# Naa35, N-alpha-acetyltransferase 35, NatC auxiliary subunit, Rattus norvegicus

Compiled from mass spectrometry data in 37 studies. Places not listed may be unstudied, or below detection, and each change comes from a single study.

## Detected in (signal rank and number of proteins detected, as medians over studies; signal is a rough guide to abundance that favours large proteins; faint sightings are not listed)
  primitive heart tube: no. 1500 of 7100 (1 study)
  INS-1 832/13 cells: no. 1100 of 3200 (1 study)
  heart primordium: no. 1600 of 7200 (1 study)
  lateral septum: no. 1500 of 3800 (1 study)
  cortical neurons: no. 1800 of 4700 (1 study)
  cardiomyocytes: no. 2000 of 5500 (1 study)
  nucleus accumbens: no. 2200 of 5900 (2 studies, 1300 to 3100)
  spinal cord: no. 2600 of 6200 (3 studies, 740 to 4300)
  heart: no. 2400 of 5300 (4 studies, 480 to 2800)
  heart left ventricle: no. 2000 of 3400 (1 study)
  hippocampus: no. 2800 of 6800 (4 studies, 2100 to 4000)
  oligodendrocyte precursor cells: no. 2000 of 3400 (1 study)
  INS-1 cells: no. 2500 of 5000 (1 study)
  kidney: no. 3300 of 7600 (2 studies, 2800 to 3800)
  right ventricle: no. 2800 of 5300 (1 study)
  testis: no. 2500 of 4200 (2 studies, 1800 to 3300)
  cerebellum molecular layer: no. 2800 of 5100 (1 study)
  neurointermediate lobe of pituitary: no. 3400 of 7400 (2 studies, 3400 to 3500)
  frontal cortex: no. 3100 of 5800 (2 studies, 2900 to 3200)
  INS-1E cells: no. 4100 of 10000 (1 study)
  cerebellar white matter: no. 2800 of 4900 (1 study)
  Sertoli cells: no. 2700 of 4400 (1 study)
  right atrium: no. 3100 of 5700 (1 study)
  spermatocytes: no. 2700 of 4300 (1 study)
  left ventricle: no. 3100 of 5400 (1 study)
  left atrium: no. 3200 of 5600 (1 study)
  medial prefrontal cortex: no. 2900 of 4500 (1 study)
  cultured neuronal cells: no. 3800 of 6300 (1 study)
  lung: no. 4300 of 7600 (2 studies, 3500 to 5100)
  glomerulus: no. 4000 of 6200 (1 study)
  kidney tubules: no. 4100 of 5900 (1 study)
  bone marrow mesenchymal stromal cells: no. 4900 of 7300 (1 study)

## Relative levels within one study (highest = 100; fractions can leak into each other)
  fractions of INS-1E cells: cytoplasm 100, membranes 81, whole 71, nucleus 16

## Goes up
  7-day myotubes vs undifferentiated myoblasts, in membrane-enriched fraction of rat L6 myoblast cell line differentiated into myotubes: 1.5-fold (n=3)

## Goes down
  Torin1 vs untreated, wild type, in rat RCS chondrosarcoma cells: 1.7-fold (n=4)

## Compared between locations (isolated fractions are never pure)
  nucleus vs total lysate, in Rattus norvegicus INS-1E cells: 4.6-fold lower (n=3)